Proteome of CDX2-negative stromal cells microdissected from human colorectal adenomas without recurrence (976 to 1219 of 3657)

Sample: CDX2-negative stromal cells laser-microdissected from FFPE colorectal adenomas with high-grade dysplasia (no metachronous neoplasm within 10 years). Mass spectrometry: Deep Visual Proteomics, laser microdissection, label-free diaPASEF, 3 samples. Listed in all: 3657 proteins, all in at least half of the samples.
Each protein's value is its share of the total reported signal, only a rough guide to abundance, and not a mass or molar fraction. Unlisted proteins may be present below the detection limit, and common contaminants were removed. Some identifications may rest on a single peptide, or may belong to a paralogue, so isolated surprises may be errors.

- LAMB1  0.015%
- SRSF1  0.015%
- IDH3A  0.015%
- LIMA1  0.015%
- GCN1  0.015%
- RPL17  0.015%
- B4E1Z4, Complement C2  0.015%
- ARL8B  0.015%
- SF3B1  0.015%
- DNPEP  0.015%
- PI4KA  0.014%
- EIF2S3  0.014%
- TTR  0.014%
- IVD  0.014%
- BDH1  0.014%
- PLD3  0.014%
- LRRC47  0.014%
- CAD  0.014%
- ATP6V1E1  0.014%
- AMBP  0.014%
- FAM136A  0.014%
- ITIH2  0.014%
- EWSR1  0.014%
- STOML2  0.014%
- ST3GAL3  0.014%
- PAFAH1B2  0.014%
- CBFB  0.014%
- ELMO1  0.014%
- BLVRA  0.014%
- ATP6V0D1  0.014%
- IGLV1-47  0.014%
- NID2  0.014%
- CPVL  0.014%
- EIF4H  0.014%
- GOT1  0.014%
- CSTF2  0.014%
- SYPL1  0.014%
- LSM8  0.014%
- PSMD9  0.014%
- LTBP4  0.014%
- CTTN  0.014%
- RPL8  0.014%
- ARPC1B  0.014%
- ASPH  0.014%
- IST1  0.014%
- CDC37  0.014%
- CD44  0.014%
- UGGT1  0.014%
- PGAM5  0.014%
- CDK5RAP2  0.014%
- ERP29  0.014%
- USP5  0.014%
- EHD4  0.014%
- IGHV3OR16-9  0.014%
- UAP1  0.014%
- VPS4B  0.014%
- MPST  0.014%
- DTYMK  0.014%
- PREB  0.014%
- VCAN  0.014%
- SEC31A  0.014%
- AGR3  0.014%
- MROH6  0.014%
- PPP1R7  0.014%
- OXSR1  0.014%
- RPL5  0.014%
- PDK1  0.014%
- ACAT2  0.014%
- UBXN1  0.013%
- MAGOH  0.013%
- SNRPA1  0.013%
- EHD1  0.013%
- NOP2  0.013%
- NDUFV1  0.013%
- NUMA1  0.013%
- CAVIN3  0.013%
- ATP6V1B2  0.013%
- SNTB1  0.013%
- PRTN3  0.013%
- RAB6A  0.013%
- ALDOC  0.013%
- USP39  0.013%
- U2AF2  0.013%
- GART  0.013%
- GAA  0.013%
- DDT  0.013%
- PLIN3  0.013%
- NUDT5  0.013%
- TMEM63A  0.013%
- PMM2  0.013%
- GGH  0.013%
- DDAH2  0.013%
- CYB5B  0.013%
- SLC2A1  0.013%
- RPS12  0.013%
- STXBP3  0.013%
- IMPA1  0.013%
- PPP1CA  0.013%
- SDHA  0.013%
- AUH  0.013%
- DYNLRB1  0.013%
- IRGQ  0.013%
- AFAP1  0.013%
- BCAP31  0.013%
- EIF3H  0.013%
- GFM1  0.013%
- PSMD12  0.013%
- REEP5  0.013%
- ITGAM  0.013%
- A1BG  0.013%
- RMDN3  0.013%
- USP7  0.013%
- C1QA  0.013%
- ILKAP  0.013%
- SF1  0.013%
- UFC1  0.013%
- TSPAN8  0.013%
- INPP5D  0.013%
- SPCS2  0.013%
- SNRNP200  0.013%
- DPP7  0.013%
- PLCG2  0.013%
- AIP  0.013%
- NOMO1  0.013%
- TPT1  0.013%
- CAPZA2  0.013%
- MYADM  0.013%
- VTA1  0.013%
- TUBB8  0.013%
- VAV1  0.013%
- PACS1  0.013%
- MICAL1  0.013%
- MRPL12  0.013%
- MACROH2A2  0.013%
- AEBP1  0.013%
- HNRNPUL2  0.013%
- CP  0.013%
- EIF3M  0.013%
- HDHD3  0.013%
- ABHD14B  0.013%
- SRPRB  0.012%
- SELENOF  0.012%
- RAB5A  0.012%
- ETF1  0.012%
- TOMM22  0.012%
- ACADS  0.012%
- EIF2S2  0.012%
- AIFM1  0.012%
- KCTD20  0.012%
- AMPD2  0.012%
- RAB18  0.012%
- MYO1G  0.012%
- EIF3G  0.012%
- RALYL  0.012%
- FSCN1  0.012%
- CYBB  0.012%
- TOR1AIP1  0.012%
- CDH5  0.012%
- PREP  0.012%
- UCHL3  0.012%
- UBTF  0.012%
- ABHD14A-ACY1  0.012%
- ARPC1A  0.012%
- CLIC4  0.012%
- SERBP1  0.012%
- MYLK  0.012%
- MAP2K5  0.012%
- NDUFB8  0.012%
- SSB  0.012%
- CTBP1  0.012%
- EFEMP1  0.012%
- OGDH  0.012%
- H0YC42, Tumor protein D52  0.012%
- CNN3  0.012%
- IMPDH2  0.012%
- SARS1  0.012%
- CASP3  0.012%
- RPL23  0.012%
- PGM3  0.012%
- SFN  0.012%
- GPX1  0.012%
- RCN1  0.012%
- MARCKSL1  0.012%
- VAMP8  0.012%
- TPP2  0.012%
- ADD1  0.012%
- LPP  0.012%
- IGFBP7  0.012%
- OGN  0.012%
- PAXX  0.012%
- GUSB  0.012%
- CDH1  0.012%
- DDX42  0.012%
- PDAP1  0.012%
- STYK1  0.012%
- ARF6  0.012%
- TUBB6  0.012%
- BLOC1S2  0.012%
- NIBAN2  0.012%
- CLTA  0.012%
- VWA5A  0.012%
- EIF3I  0.012%
- STING1  0.012%
- PRKAR1A  0.012%
- PLEKHG2  0.012%
- STAB1  0.012%
- CTNNB1  0.012%
- SLC25A11  0.012%
- CNP  0.012%
- NUDCD1  0.012%
- PSMC4  0.012%
- RECQL  0.012%
- GLRX  0.012%
- NCLN  0.012%
- SUCLA2  0.012%
- ATP6V1A  0.012%
- PNP  0.012%
- COLGALT1  0.012%
- FLOT1  0.012%
- GTPBP4  0.012%
- RPA2  0.012%
- ALDH1A1  0.012%
- ADH5  0.012%
- DBN1  0.012%
- TRAPPC3  0.012%
- PSMC3  0.012%
- HSPB6  0.012%
- SPCS1  0.012%
- ABHD11  0.012%
- SNRPE  0.011%
- CARHSP1  0.011%
- GNPDA1  0.011%
- PACSIN2  0.011%
- DERL1  0.011%
- ELMOD2  0.011%
- EIF1  0.011%
- DIAPH1  0.011%
- EPHX1  0.011%
- PGP  0.011%
- SEC16A  0.011%
- IGHV3-74  0.011%, seen in 2 of 3
- AZGP1  0.011%
- TARDBP  0.011%
- HNRNPH2  0.011%